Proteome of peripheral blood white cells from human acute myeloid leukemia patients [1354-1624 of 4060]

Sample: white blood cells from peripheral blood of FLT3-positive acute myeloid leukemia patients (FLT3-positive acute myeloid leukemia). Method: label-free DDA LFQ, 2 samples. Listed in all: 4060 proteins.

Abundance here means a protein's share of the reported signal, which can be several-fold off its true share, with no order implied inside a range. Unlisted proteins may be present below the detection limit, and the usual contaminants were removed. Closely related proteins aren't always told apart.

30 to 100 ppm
* ACAA1 – 3-ketoacyl-CoA thiolase, peroxisomal [P09110]
* ACSL1 – Long-chain-fatty-acid--CoA ligase 1 [P33121]
* ACTR1A – Alpha-centractin [P61163]
* ADD1 – Alpha-adducin [P35611]
* ADNP – Activity-dependent neuroprotector homeobox protein [Q9H2P0]
* AHCTF1 – Protein ELYS [Q8WYP5]
* AK3 – GTP:AMP phosphotransferase AK3, mitochondrial [Q9UIJ7]
* ALAD – Delta-aminolevulinic acid dehydratase [P13716]
* ALDH5A1 – Succinate-semialdehyde dehydrogenase, mitochondrial [P51649]
* ALDH7A1 – Alpha-aminoadipic semialdehyde dehydrogenase [P49419]
* AP1M1 – AP-1 complex subunit mu-1 [Q9BXS5]
* AP3B1 – AP-3 complex subunit beta-1 [O00203]
* AP3M1 – AP-3 complex subunit mu-1 [Q9Y2T2]
* APOOL – MICOS complex subunit MIC27 [Q6UXV4]
* AQR – RNA helicase aquarius [O60306]
* ARID1B – AT-rich interactive domain-containing protein 1B [Q8NFD5]
* ARRB2 – Beta-arrestin-2 [P32121]
* ASH2L – Set1/Ash2 histone methyltransferase complex subunit ASH2 [Q9UBL3]
* ASMTL – Probable bifunctional dTTP/UTP pyrophosphatase/methyltransferase protein [O95671]
* ATL3 – Atlastin-3 [Q6DD88]
* ATP6V1G1 – V-type proton ATPase subunit G 1 [O75348]
* ATXN2L – Ataxin-2-like protein [Q8WWM7]
* BAX – Apoptosis regulator BAX [K4JQN1]
* BID – BH3-interacting domain death agonist [P55957]
* BPNT1 – 3'(2'),5'-bisphosphate nucleotidase 1 [O95861]
* BRIX1 – Ribosome biogenesis protein BRX1 homolog [Q8TDN6]
* BTK – Tyrosine-protein kinase BTK [Q06187]
* BZW2 – eIF5-mimic protein 1 [Q9Y6E2]
* CAPN2 – Calpain-2 catalytic subunit [P17655]
* CASP8 – Caspase-8 [Q14790]
* CAST – Calpastatin [P20810]
* CBFB – Core-binding factor subunit beta [Q13951]
* CBX1 – Chromobox protein homolog 1 [P83916]
* CCDC22 – Coiled-coil domain-containing protein 22 [O60826]
* CDK11A/CDK11B – Cyclin-dependent kinase 11A [Q9UQ88]
* CDK5RAP3 – CDK5 regulatory subunit-associated protein 3 [Q96JB5]
* CERS2 – Ceramide synthase 2 [Q96G23]
* CHAMP1 – Chromosome alignment-maintaining phosphoprotein 1 [Q96JM3]
* CHD1L – Chromodomain-helicase-DNA-binding protein 1-like [Q86WJ1]
* CISD2 – CDGSH iron-sulfur domain-containing protein 2 [Q8N5K1]
* CKAP5 – Cytoskeleton-associated protein 5 [Q14008]
* CLIC2 – Chloride intracellular channel protein 2 [O15247]
* CLIP2 – CAP-Gly domain-containing linker protein 2 [Q9UDT6]
* CLNS1A – Methylosome subunit pICln [P54105]
* CLTA – Clathrin light chain A [P09496]
* CMAS – N-acylneuraminate cytidylyltransferase [Q8NFW8]
* CNBP – CCHC-type zinc finger nucleic acid binding protein [P62633]
* COMMD8 – COMM domain-containing protein 8 [Q9NX08]
* COPG2 – Coatomer subunit gamma-2 [Q9UBF2]
* COPS5 – COP9 signalosome complex subunit 5 [Q92905]
* COPZ1 – Coatomer subunit zeta-1 [P61923]
* COQ8A – Atypical kinase COQ8A, mitochondrial [Q8NI60]
* COQ9 – Ubiquinone biosynthesis protein COQ9, mitochondrial [O75208]
* COTL1 – Coactosin-like protein [Q14019]
* CPSF3 – Cleavage and polyadenylation specific factor 3, 73kDa, isoform CRA_b [G5E9W3]
* CREG1 – Protein CREG1 [O75629]
* CSDE1 – Cold shock domain-containing protein E1 [O75534]
* CSNK2A2 – Casein kinase II subunit alpha' [P19784]
* CSTF2T – Cleavage stimulation factor subunit 2 tau variant [Q9H0L4]
* CTBP2 – C-terminal-binding protein 2 [P56545]
* CTR9 – RNA polymerase-associated protein CTR9 homolog [Q6PD62]
* CUL4B – Cullin-4B [Q13620]
* DBI – Acyl-CoA-binding protein [P07108]
* DBR1 – Lariat debranching enzyme [Q9UK59]
* DDX19A/DDX19B – ATP-dependent RNA helicase DDX19A [Q9NUU7]
* DHODH – Dihydroorotate dehydrogenase (quinone), mitochondrial [I3NI32]
* DIS3 – Exosome complex exonuclease RRP44 [Q9Y2L1]
* DNAJC9 – DnaJ homolog subfamily C member 9 [Q8WXX5]
* DNASE2 – Deoxyribonuclease-2-alpha [O00115]
* DNPH1 – 5-hydroxymethyl-dUMP N-hydrolase [O43598]
* DPY30 – Protein dpy-30 homolog [Q9C005]
* DPYD – Dihydropyrimidine dehydrogenase [NADP(+)] [Q12882]
* DUSP23 – Dual specificity protein phosphatase 23 [Q9BVJ7]
* ECHDC1 – Ethylmalonyl-CoA decarboxylase [Q9NTX5]
* EDC4 – Enhancer of mRNA-decapping protein 4 [Q6P2E9]
* EEFSEC – Selenocysteine-specific elongation factor [P57772]
* EIF2B1 – Translation initiation factor eIF2B subunit alpha [Q14232]
* ELANE – Neutrophil elastase [P08246]
* ELF1 – ETS-related transcription factor Elf-1 [P32519]
* ELOC – Elongin-C [Q15369]
* ENY2 – Transcription and mRNA export factor ENY2 [Q9NPA8]
* EPHX1 – Epoxide hydrolase 1 [P07099]
* ERAP2 – Endoplasmic reticulum aminopeptidase 2 [Q6P179]
* ERMP1 – Endoplasmic reticulum metallopeptidase 1 [Q7Z2K6]
* ESS2 – Splicing factor ESS-2 homolog [Q96DF8]
* ETV6 – Transcription factor ETV6 [P41212]
* FAM114A2 – Protein FAM114A2 [Q9NRY5]
* FAM136A – Protein FAM136A [Q96C01]
* FAU – Ubiquitin-like FUBI-ribosomal protein eS30 fusion protein [P62861]
* FKBP2 – Peptidyl-prolyl cis-trans isomerase FKBP2 [P26885]
* FLOT1 – Flotillin-1 [O75955]
* FNBP1 – Formin-binding protein 1 [Q96RU3]
* G3BP2 – Ras GTPase-activating protein-binding protein 2 [Q9UN86]
* GLIPR2 – Golgi-associated plant pathogenesis-related protein 1 [Q9H4G4]
* GNS – N-acetylglucosamine-6-sulfatase [P15586]
* GOLPH3 – Golgi phosphoprotein 3 [Q9H4A6]
* GOT1 – Aspartate aminotransferase, cytoplasmic [P17174]
* GPS1 – COP9 signalosome complex subunit 1 [Q13098]
* GPX4 – Phospholipid hydroperoxide glutathione peroxidase GPX4 [P36969]
* GRK2 – Beta-adrenergic receptor kinase 1 [P25098]
* GTF2F1 – General transcription factor IIF subunit 1 [P35269]
* GTF2F2 – General transcription factor IIF subunit 2 [P13984]
* GYG1 – Glycogenin-1 [P46976]
* H6PD – GDH/6PGL endoplasmic bifunctional protein [O95479]
* HACD3 – Very-long-chain (3R)-3-hydroxyacyl-CoA dehydratase 3 [Q9P035]
* HDGFL2 – Hepatoma-derived growth factor-related protein 2 [Q7Z4V5]
* HMGN1 – Non-histone chromosomal protein HMG-14 [P05114]
* HMGN3 – High mobility group nucleosome-binding domain-containing protein 3 [Q15651]
* HMOX2 – Heme oxygenase 2 [A0A087WT44]
* HPCAL1 – Hippocalcin-like protein 1 [P37235]
* IDH3B – Isocitrate dehydrogenase [NAD] subunit beta, mitochondrial [O43837]
* IDH3G – Isocitrate dehydrogenase [NAD] subunit gamma, mitochondrial [P51553]
* IGKC – Immunoglobulin kappa constant [P01834]
* IK – Protein Red [Q13123]
* IL16 – Pro-interleukin-16 [Q14005]
* ISOC2 – Isochorismatase domain-containing protein 2 [Q96AB3]
* ITGB1 – Integrin beta-1 [P05556]
* JPT2 – Jupiter microtubule associated homolog 2 [Q9H910]
* LAMTOR2 – Ragulator complex protein LAMTOR2 [Q9Y2Q5]
* LCP2 – Lymphocyte cytosolic protein 2 [Q13094]
* LIMD2 – LIM domain-containing protein 2 [Q9BT23]
* LNPEP – Leucyl-cystinyl aminopeptidase [Q9UIQ6]
* LUC7L3 – Luc7-like protein 3 [O95232]
* LYAR – Cell growth-regulating nucleolar protein [Q9NX58]
* LYPLA1 – Acyl-protein thioesterase 1 [O75608]
* LYPLA2 – Acyl-protein thioesterase 2 [O95372]
* MANBA – Beta-mannosidase [O00462]
* MAP1A – Microtubule-associated protein 1A [P78559]
* MAP1S – Microtubule-associated protein 1S [Q66K74]
* MAP2K2 – Dual specificity mitogen-activated protein kinase kinase 2 [P36507]
* MEMO1 – Protein MEMO1 [Q9Y316]
* METTL3 – N(6)-adenosine-methyltransferase catalytic subunit METTL3 [Q86U44]
* MFAP1 – Microfibrillar-associated protein 1 [P55081]
* MGST2 – Microsomal glutathione S-transferase 2 [Q99735]
* MRI1 – Methylthioribose-1-phosphate isomerase [Q9BV20]
* MRRF – Ribosome-recycling factor, mitochondrial [Q96E11]
* MRTO4 – mRNA turnover protein 4 homolog [Q9UKD2]
* MTA1 – Metastasis-associated protein MTA1 [Q13330]
* MYCBP – c-Myc-binding protein [Q99417]
* NCKAP1L – Nck-associated protein 1-like [P55160]
* NDUFB6 – NADH dehydrogenase [ubiquinone] 1 beta subcomplex subunit 6 [O95139]
* NDUFB8 – NADH dehydrogenase [ubiquinone] 1 beta subcomplex subunit 8, mitochondrial [O95169]
* NECAP2 – Adaptin ear-binding coat-associated protein 2 [Q9NVZ3]
* NIPSNAP3A – Protein NipSnap homolog 3A [Q9UFN0]
* NOP10 – H/ACA ribonucleoprotein complex subunit 3 [Q9NPE3]
* NTPCR – Cancer-related nucleoside-triphosphatase [Q9BSD7]
* NUCB1 – Nucleobindin-1 [Q02818]
* NUDT3 – Diphosphoinositol polyphosphate phosphohydrolase 1 [O95989]
* NUP107 – Nuclear pore complex protein Nup107 [P57740]
* NUP133 – Nuclear pore complex protein Nup133 [Q8WUM0]
* NUP43 – Nucleoporin Nup43 [Q8NFH3]
* NUP88 – Nuclear pore complex protein Nup88 [Q99567]
* OGT – UDP-N-acetylglucosamine--peptide N-acetylglucosaminyltransferase 110 kDa subunit [O15294]
* OSBPL8 – Oxysterol-binding protein-related protein 8 [Q9BZF1]
* OSGEP – tRNA N6-adenosine threonylcarbamoyltransferase [Q9NPF4]
* OSTF1 – Osteoclast-stimulating factor 1 [Q92882]
* OXCT1 – Succinyl-CoA:3-ketoacid coenzyme A transferase 1, mitochondrial [P55809]
* PABPC4 – Polyadenylate-binding protein 4 [Q13310]
* PAK1 – Serine/threonine-protein kinase PAK 1 [Q13153]
* PAPOLA – Poly(A) polymerase alpha [P51003]
* PCCB – Propionyl-CoA carboxylase beta chain, mitochondrial [P05166]
* PCK2 – Phosphoenolpyruvate carboxykinase [GTP], mitochondrial [Q16822]
* PCYT1A/PCYT1B – Choline-phosphate cytidylyltransferase A [P49585]
* PDCD10 – Programmed cell death protein 10 [Q9BUL8]
* PDCD11 – Protein RRP5 homolog [Q14690]
* PDCD5 – Programmed cell death protein 5 [O14737]
* PDIA5 – Protein disulfide-isomerase A5 [Q14554]
* PELP1 – Proline-, glutamic acid- and leucine-rich protein 1 [Q8IZL8]
* PES1 – Pescadillo homolog [O00541]
* PFDN2 – Prefoldin subunit 2 [Q9UHV9]
* PGAM5 – Serine/threonine-protein phosphatase PGAM5, mitochondrial [Q96HS1]
* PIGT – GPI-anchor transamidase component PIGT [Q969N2]
* PIP4K2A – Phosphatidylinositol 5-phosphate 4-kinase type-2 alpha [P48426]
* PITHD1 – PITH domain-containing protein 1 [Q9GZP4]
* PLCB2 – 1-phosphatidylinositol 4,5-bisphosphate phosphodiesterase beta-2 [Q00722]
* PMPCB – Mitochondrial-processing peptidase subunit beta [O75439]
* PNPT1 – Polyribonucleotide nucleotidyltransferase 1, mitochondrial [Q8TCS8]
* POFUT1 – GDP-fucose protein O-fucosyltransferase 1 [Q9H488]
* POLR1C – DNA-directed RNA polymerases I and III subunit RPAC1 [O15160]
* POLR2H – DNA-directed RNA polymerases I, II, and III subunit RPABC3 [P52434]
* PPAT – Amidophosphoribosyltransferase [Q06203]
* PPIL3 – Peptidyl-prolyl cis-trans isomerase-like 3 [Q9H2H8]
* PPM1B – Protein phosphatase 1B [O75688]
* PPP1R8 – Nuclear inhibitor of protein phosphatase 1 [Q12972]
* PPP1R9B – Neurabin-2 [Q96SB3]
* PPP2R2A – Serine/threonine-protein phosphatase 2A 55 kDa regulatory subunit B alpha isoform [P63151]
* PRAM1 – PML-RARA-regulated adapter molecule 1 [Q96QH2]
* PRKCB – Protein kinase C beta type [P05771]
* PRKRA – Interferon-inducible double-stranded RNA-dependent protein kinase activator A [O75569]
* PRMT5 – Protein arginine N-methyltransferase 5 [O14744]
* PRPF38A – Pre-mRNA-splicing factor 38A [Q8NAV1]
* PRPF6 – Pre-mRNA-processing factor 6 [O94906]
* PSMD8 – 26S proteasome non-ATPase regulatory subunit 8 [P48556]
* PTPN11 – Tyrosine-protein phosphatase non-receptor type 11 [Q06124]
* PYM1 – Partner of Y14 and mago [Q9BRP8]
* QKI – KH domain-containing RNA-binding protein QKI [Q96PU8]
* RAB8A – Ras-related protein Rab-8A [P61006]
* RAD21 – Double-strand-break repair protein rad21 homolog [O60216]
* RAP1GDS1 – Rap1 GTPase-GDP dissociation stimulator 1 [P52306]
* RBM10 – RNA-binding protein 10 [P98175]
* RBM17 – Splicing factor 45 [Q96I25]
* RBM3 – RNA-binding protein 3 [P98179]
* RBX1 – E3 ubiquitin-protein ligase RBX1 [P62877]
* RFC5 – Replication factor C subunit 5 [P40937]
* RNF213 – E3 ubiquitin-protein ligase RNF213 [Q63HN8]
* RPL35A – Large ribosomal subunit protein eL33 [P18077]
* RPL36 – Large ribosomal subunit protein eL36 [Q9Y3U8]
* RPL8 – Large ribosomal subunit protein uL2 [P62917]
* RPRD2 – Regulation of nuclear pre-mRNA domain-containing protein 2 [Q5VT52]
* RPS26/RPS26P11 – Small ribosomal subunit protein eS26 [P62854]
* RPS5 – Small ribosomal subunit protein uS7 [P46782]
* RRP12 – RRP12-like protein [Q5JTH9]
* RUFY1 – RUN and FYVE domain-containing protein 1 [Q96T51]
* SEC11A – Signal peptidase complex catalytic subunit SEC11A [P67812]
* SGTA – Small glutamine-rich tetratricopeptide repeat-containing protein alpha [O43765]
* SH3BP1 – SH3 domain-binding protein 1 [Q9Y3L3]
* SKP1 – S-phase kinase-associated protein 1 [P63208]
* SLTM – SAFB-like transcription modulator [Q9NWH9]
* SMAP – Small acidic protein [O00193]
* SMARCB1 – SWI/SNF-related matrix-associated actin-dependent regulator of chromatin subfamily B member 1 [Q12824]
* SMARCC1 – SWI/SNF complex subunit SMARCC1 [Q92922]
* SNAP23 – Synaptosomal-associated protein 23 [O00161]
* SNW1 – SNW domain-containing protein 1 [Q13573]
* SNX1 – Sorting nexin-1 [Q13596]
* SNX5 – Sorting nexin-5 [Q9Y5X3]
* SON – Protein SON [P18583]
* SRSF5 – Serine/arginine-rich splicing factor 5 [Q13243]
* STAG2 – Cohesin subunit SA-2 [Q8N3U4]
* STAT5A – Signal transducer and activator of transcription 5A [P42229]
* STAT6 – Signal transducer and activator of transcription 6 [P42226]
* STK4 – Serine/threonine-protein kinase 4 [Q13043]
* STOML2 – Stomatin-like protein 2, mitochondrial [Q9UJZ1]
* STRN – Striatin [O43815]
* STX7 – Syntaxin-7 [O15400]
* SUMF2 – Inactive C-alpha-formylglycine-generating enzyme 2 [Q8NBJ7]
* SYPL1 – Synaptophysin-like protein 1 [Q16563]
* TBCB – Tubulin-folding cofactor B [Q99426]
* TBL2 – Transducin beta-like protein 2 [Q9Y4P3]
* TBL3 – Transducin beta-like protein 3 [Q12788]
* TERF2 – Telomeric repeat-binding factor 2 [Q15554]
* TFRC – Transferrin receptor protein 1 [P02786]
* THOC6 – THO complex subunit 6 [Q86W42]
* TIMM13 – Mitochondrial import inner membrane translocase subunit Tim13 [Q9Y5L4]
* TIMM50 – Mitochondrial import inner membrane translocase subunit TIM50 [Q3ZCQ8]
* TIMM8A – Mitochondrial import inner membrane translocase subunit Tim8 A [O60220]
* TIMM9 – Mitochondrial import inner membrane translocase subunit Tim9 [Q9Y5J7]
* TM9SF2 – Transmembrane 9 superfamily member 2 [Q99805]
* TMED4 – Transmembrane emp24 domain-containing protein 4 [Q7Z7H5]
* TOMM40 – Mitochondrial import receptor subunit TOM40 homolog [O96008]
* TRA2A – Transformer-2 protein homolog alpha [Q13595]
* TRAM1 – Translocating chain-associated membrane protein 1 [Q15629]
* TRIAP1 – TP53-regulated inhibitor of apoptosis 1 [O43715]
* TRIM25 – E3 ubiquitin/ISG15 ligase TRIM25 [Q14258]
* TRMT10C – tRNA methyltransferase 10 homolog C [Q7L0Y3]
* TRMT61A – tRNA (adenine(58)-N(1))-methyltransferase catalytic subunit TRMT61A [Q96FX7]
* TRNT1 – CCA tRNA nucleotidyltransferase 1, mitochondrial [Q96Q11]
* TSG101 – Tumor susceptibility gene 101 protein [Q99816]
* TUBB1 – Tubulin beta-1 chain [Q9H4B7]
* UBR4 – E3 ubiquitin-protein ligase UBR4 [Q5T4S7]
* UCHL5 – Ubiquitin carboxyl-terminal hydrolase isozyme L5 [Q9Y5K5]
* UFL1 – E3 UFM1-protein ligase 1 [O94874]
* UMPS – Uridine 5'-monophosphate synthase [P11172]
* USP14 – Ubiquitin carboxyl-terminal hydrolase 14 [P54578]
* USP39 – Ubiquitin carboxyl-terminal hydrolase 39 [Q53GS9]
* VAV1 – Proto-oncogene vav [P15498]
* WASHC5 – WASH complex subunit 5 [Q12768]
* WDR12 – Ribosome biogenesis protein WDR12 [Q9GZL7]
* XPO5 – Exportin-5 [Q9HAV4]
* XPOT – Exportin-T [O43592]
* ZNF326 – DBIRD complex subunit ZNF326 [Q5BKZ1]
* ZRANB2 – Zinc finger Ran-binding domain-containing protein 2 [O95218]